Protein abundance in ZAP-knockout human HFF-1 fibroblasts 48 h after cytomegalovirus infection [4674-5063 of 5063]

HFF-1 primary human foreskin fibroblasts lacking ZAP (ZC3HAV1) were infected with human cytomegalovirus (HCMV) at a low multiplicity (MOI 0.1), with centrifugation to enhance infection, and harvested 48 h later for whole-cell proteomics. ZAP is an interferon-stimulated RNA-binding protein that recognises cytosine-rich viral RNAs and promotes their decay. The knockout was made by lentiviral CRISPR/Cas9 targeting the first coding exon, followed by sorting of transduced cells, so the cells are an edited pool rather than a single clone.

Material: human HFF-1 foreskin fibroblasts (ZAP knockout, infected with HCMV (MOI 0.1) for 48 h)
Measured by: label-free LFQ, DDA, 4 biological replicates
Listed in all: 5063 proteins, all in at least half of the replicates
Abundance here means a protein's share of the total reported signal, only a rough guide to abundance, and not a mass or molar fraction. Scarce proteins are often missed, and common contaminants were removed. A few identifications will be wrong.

THEMIS2: 4.9 ppm; UXT: 4.9 ppm; FAM111A: 4.9 ppm; EXT1: 4.9 ppm; IFT20: 4.9 ppm; TRIM14: 4.9 ppm; CLK3: 4.9 ppm; HSCB: 4.8 ppm; TRIM24: 4.8 ppm; SMG9: 4.8 ppm; CCN2: 4.8 ppm; C2CD5: 4.8 ppm; TBC1D2B: 4.8 ppm; MAP4K3: 4.8 ppm.
SV2A: 4.8 ppm; RXRB: 4.8 ppm; TLR3: 4.8 ppm; ADARB1: 4.8 ppm; CHTF18: 4.8 ppm; POMK: 4.8 ppm; GINS3: 4.8 ppm; IFI44L: 4.8 ppm; RTN4IP1: 4.8 ppm; MCUB: 4.8 ppm; FANCD2: 4.7 ppm; DHX32: 4.7 ppm; RUFY2: 4.7 ppm; PTGIS: 4.7 ppm.
ARID1B: 4.7 ppm; TTI1: 4.7 ppm; C6orf89: 4.7 ppm; PRORP: 4.7 ppm; BTN3A1/BTN3A2/BTN3A3: 4.7 ppm; DNAJC25: 4.7 ppm; STK25: 4.7 ppm; DVL2: 4.6 ppm; PDCD1LG2: 4.6 ppm; KIF1B: 4.6 ppm; SLC12A7: 4.6 ppm; MTMR1: 4.6 ppm; CCDC80: 4.6 ppm; MORC3: 4.6 ppm.
ZDHHC20: 4.6 ppm; CASKIN2: 4.6 ppm; IQSEC1: 4.6 ppm; GLMP: 4.6 ppm; NCAPH2: 4.6 ppm; LSM14B: 4.6 ppm; NEPRO: 4.6 ppm; MADD: 4.5 ppm; MAP7D3: 4.5 ppm; MRPL34: 4.5 ppm; FIBP: 4.5 ppm; RNF25: 4.5 ppm; RILPL1: 4.5 ppm; POLR3F: 4.5 ppm.
PRMT9: 4.5 ppm; NDFIP1: 4.5 ppm; PHF23: 4.5 ppm; RIOK1: 4.5 ppm; SMARCAD1: 4.5 ppm; DENND3: 4.5 ppm; CNRIP1: 4.5 ppm; NFIX: 4.5 ppm; NAAA: 4.5 ppm; TMEM223: 4.5 ppm; USP28: 4.5 ppm; NMT2: 4.4 ppm; INIP: 4.4 ppm; TAF9B: 4.4 ppm.
NOL3: 4.4 ppm; TFCP2: 4.4 ppm; SPAG5: 4.4 ppm; NMNAT1: 4.4 ppm; TREX1: 4.4 ppm; ATG16L1: 4.3 ppm; STAMBPL1: 4.3 ppm; OVCA2: 4.3 ppm; AURKA: 4.3 ppm; HS2ST1: 4.3 ppm; RPS6KA1: 4.3 ppm; FKRP: 4.3 ppm; STX16: 4.3 ppm; ELP6: 4.2 ppm.
KIFAP3: 4.2 ppm; TTC4: 4.2 ppm; NR2C2AP: 4.2 ppm; FAR2: 4.2 ppm; PTPRA: 4.2 ppm; CRELD1: 4.2 ppm; DGAT1: 4.2 ppm; DHODH: 4.1 ppm; EFR3A: 4.1 ppm; GTF2H4: 4.1 ppm; CAND2: 4.1 ppm; HPS3: 4.1 ppm; MED25: 4.1 ppm; C1orf122: 4.1 ppm.
ZMYM4: 4.1 ppm; AGAP3: 4.1 ppm; JUN: 4.1 ppm; TAF5: 4.1 ppm; DOHH: 4 ppm; YTHDF1: 4 ppm; HLCS: 4 ppm; MPP1: 4 ppm; GPT2: 4 ppm; OBSL1: 4 ppm; CASP7: 4 ppm; COIL: 4 ppm; DCAF8: 4 ppm; ANKS1A: 4 ppm.
IMPACT: 3.9 ppm; PTPRS: 3.9 ppm; TAF10: 3.9 ppm; ARL6IP4: 3.9 ppm; MROH1: 3.9 ppm; RSPRY1: 3.9 ppm; AGO3: 3.9 ppm; SMG6: 3.9 ppm; TTC28: 3.8 ppm; CLP1: 3.8 ppm; SZRD1: 3.8 ppm; ZYG11B: 3.8 ppm; SCLY: 3.8 ppm; PDSS2: 3.8 ppm.
STX3: 3.8 ppm; CCDC12: 3.8 ppm; USP12: 3.8 ppm; COX15: 3.7 ppm; WDR55: 3.7 ppm; SMG1: 3.7 ppm; REEP6: 3.7 ppm; NIPBL: 3.7 ppm; URB2: 3.7 ppm; PEX5: 3.7 ppm; APTX: 3.7 ppm; TIMP1: 3.7 ppm; CNOT4: 3.7 ppm; HSPA12A: 3.7 ppm.
IGFBP6: 3.7 ppm; SERINC1: 3.6 ppm; PDCD4: 3.6 ppm; CNNM3: 3.6 ppm; PDRG1: 3.6 ppm; KIF3A: 3.6 ppm; FITM2: 3.6 ppm; CDK8: 3.6 ppm; TRIM16/TRIM16L: 3.6 ppm; THSD4: 3.6 ppm; NR2C2: 3.6 ppm; PFKFB3: 3.6 ppm; SLU7: 3.5 ppm; APOBEC3G: 3.5 ppm.
SMC5: 3.5 ppm; KIAA0319L: 3.5 ppm; VANGL1: 3.5 ppm; DUSP12: 3.5 ppm; MFSD5: 3.5 ppm; POP7: 3.5 ppm; PPP2R5B: 3.5 ppm; ANAPC10: 3.5 ppm; TLE5: 3.4 ppm; PAK1: 3.4 ppm; EEF2K: 3.4 ppm; ALG3: 3.4 ppm; PLSCR1: 3.4 ppm; ZMYM3: 3.4 ppm.
METTL1: 3.4 ppm; POLR3D: 3.4 ppm; ARSK: 3.4 ppm; TGFBRAP1: 3.3 ppm; NEMP1: 3.3 ppm; AMFR: 3.3 ppm; GTF2H2C/GTF2H2: 3.3 ppm; CPZ: 3.3 ppm; RBM6: 3.3 ppm; EIF1AD: 3.3 ppm; NUF2: 3.3 ppm; GRPEL2: 3.3 ppm; NFATC4: 3.3 ppm; SMPDL3A: 3.3 ppm.
FOSL1: 3.3 ppm; MRPL30: 3.2 ppm; XPNPEP3: 3.2 ppm; SLC5A3: 3.2 ppm; NBR1: 3.2 ppm; MGME1: 3.2 ppm; MIOS: 3.2 ppm; SPECC1: 3.2 ppm; DNAJC21: 3.2 ppm; DHX35: 3.2 ppm; GPALPP1: 3.2 ppm; CASP6: 3.2 ppm; COL16A1: 3.2 ppm; TAX1BP1: 3.2 ppm.
WIPI1: 3.1 ppm; SERPING1: 3.1 ppm; NRBP2: 3.1 ppm; SMAD2: 3.1 ppm; MID1: 3.1 ppm; NDUFB7: 3.1 ppm; TTPAL: 3.1 ppm; ZBTB21: 3.1 ppm; CAPN7: 3.1 ppm; EIF2AK3: 3.1 ppm; WWTR1: 3.1 ppm; ZNF346: 3.1 ppm; GPS2: 3 ppm; PSG1: 3 ppm.
COL2A1: 3 ppm; SLC15A4: 3 ppm; EPB41L1: 3 ppm; KIF16B: 3 ppm; TPCN1: 3 ppm; QTRT1: 3 ppm; TOM1L1: 3 ppm; GATD1: 3 ppm; TENT5A: 3 ppm; PHF14: 3 ppm; GRK2: 2.9 ppm; MALSU1: 2.9 ppm; TEP1: 2.9 ppm; MGAT5: 2.9 ppm.
PPP2R5A: 2.9 ppm; SLC7A11: 2.9 ppm; FHIP1B: 2.9 ppm; MYO19: 2.8 ppm; PXK: 2.8 ppm; CHPF: 2.8 ppm; CTBS: 2.8 ppm; ISCA2: 2.8 ppm; UPP1: 2.7 ppm; XPO6: 2.7 ppm; TSC22D1: 2.7 ppm; SIRT1: 2.7 ppm; NR2F2/NR2F1: 2.7 ppm; PIP5K1A: 2.7 ppm.
SCRN2: 2.7 ppm; SHARPIN: 2.7 ppm; ARMC6: 2.6 ppm; MORF4L1: 2.6 ppm; TXNIP: 2.6 ppm; VAT1L: 2.6 ppm; PTAR1: 2.6 ppm; MANBAL: 2.6 ppm; ABCB6: 2.6 ppm; FBXO7: 2.6 ppm; TMEM132A: 2.6 ppm; CHSY1: 2.6 ppm; HELZ: 2.6 ppm; ZNF384: 2.6 ppm.
PBX1: 2.5 ppm; FDX2: 2.5 ppm; PHF21A: 2.5 ppm; COMMD6: 2.5 ppm; DOCK11: 2.5 ppm; MEA1: 2.5 ppm; KLHL22: 2.5 ppm; RANBP10: 2.5 ppm; ANKH: 2.5 ppm; FLAD1: 2.5 ppm; RABEPK: 2.5 ppm; CLASRP: 2.5 ppm; ERG28: 2.4 ppm; JCAD: 2.4 ppm.
ABAT: 2.4 ppm; TRNAU1AP: 2.4 ppm; BCL7C: 2.4 ppm; PIGN: 2.4 ppm; CD55: 2.4 ppm; SHROOM3: 2.4 ppm; RSRC2: 2.4 ppm; UBE2J2: 2.4 ppm; BRD1: 2.4 ppm; KANK1: 2.4 ppm; MICAL3: 2.4 ppm; C1orf174: 2.4 ppm; C8orf82: 2.4 ppm; BCL9L: 2.4 ppm.
RABL3: 2.4 ppm; EFHD1: 2.4 ppm; PITPNM1: 2.3 ppm; CASP8: 2.3 ppm; ATF6B: 2.3 ppm; METTL15: 2.3 ppm; TMEM222: 2.3 ppm; SARM1: 2.3 ppm; IGF1R: 2.3 ppm; STK38L: 2.3 ppm; DCAF1: 2.3 ppm; DHX33: 2.3 ppm; PLPP3: 2.3 ppm; IDO1: 2.3 ppm.
SLC66A2: 2.2 ppm; GAMT: 2.2 ppm; RIPK2: 2.2 ppm; CDR2L: 2.2 ppm; CORO1A: 2.2 ppm; THAP11: 2.2 ppm; UBAC1: 2.2 ppm; TBC1D8B: 2.2 ppm; RNF5: 2.2 ppm; CAAP1: 2.2 ppm; HPS6: 2.2 ppm; MTA3: 2.1 ppm; ERO1B: 2.1 ppm; CENPC: 2.1 ppm.
MLLT1: 2.1 ppm; NEDD4L: 2.1 ppm; MED28: 2.1 ppm; TNRC6B: 2.1 ppm; MAX: 2.1 ppm; KATNAL1: 2.1 ppm; UBE2R2: 2 ppm; LOXL4: 2 ppm; ZSWIM8: 2 ppm; POLR3E: 2 ppm; KIAA0930: 2 ppm; ZNF318: 2 ppm; COA7: 2 ppm; UBE2E2/UBE2E1/UBE2E3: 2 ppm.
APOE: 2 ppm; PDZD8: 1.9 ppm; MGMT: 1.9 ppm; TAPT1: 1.9 ppm; MRTFA: 1.9 ppm; MINK1: 1.9 ppm; TOMM6: 1.9 ppm; DNAJB14: 1.9 ppm; EIF4ENIF1: 1.9 ppm; AUH: 1.8 ppm; PI4K2B: 1.8 ppm; DHDDS: 1.8 ppm; TTF2: 1.8 ppm; NOL8: 1.8 ppm.
FGD4: 1.8 ppm; DDX49: 1.8 ppm; PLA2G4C: 1.8 ppm; TEFM: 1.8 ppm; RAB38: 1.8 ppm; PCLAF: 1.8 ppm; AP4E1: 1.7 ppm; ANKRD35: 1.7 ppm; TSC1: 1.7 ppm; PLEKHA1: 1.7 ppm; NUDT15: 1.7 ppm; TRIM27: 1.6 ppm; MDFIC: 1.6 ppm; OARD1: 1.6 ppm.
RBMX2: 1.6 ppm; SMIM20: 1.5 ppm; NSMCE4A: 1.5 ppm; CCDC127: 1.5 ppm; SPDL1: 1.5 ppm; CIAO1: 1.5 ppm; MAU2: 1.4 ppm; TSPYL5: 1.4 ppm; CDAN1: 1.4 ppm; LRRC20: 1.4 ppm; LAMA2: 1.4 ppm; TBCEL: 1.4 ppm; PARS2: 1.4 ppm; PGPEP1: 1.4 ppm.
FHIP2B: 1.3 ppm; CRBN: 1.3 ppm; SETD1A: 1.3 ppm; MED22: 1.3 ppm; B4GALT5: 1.3 ppm; NCKIPSD: 1.3 ppm; SLC16A7: 1.3 ppm; SERF2: 1.2 ppm; MED18: 1.2 ppm; COL15A1: 1.2 ppm; DUSP23: 1.2 ppm; SNX21: 1.1 ppm; NDUFAF6: 1.1 ppm; MED31: 1.1 ppm.
TSC22D2: 1 ppm; TNIP1: 0.97 ppm; SMDT1: 0.88 ppm; WDR76: 0.87 ppm; MELK: 0.86 ppm; HMGN5: 0.82 ppm; FBXL8: 0.82 ppm; CIR1: 0.8 ppm; FASTKD1: 0.79 ppm; ELL2: 0.72 ppm; SDHAF2: 0.6 ppm; KIAA1143: 0.5 ppm.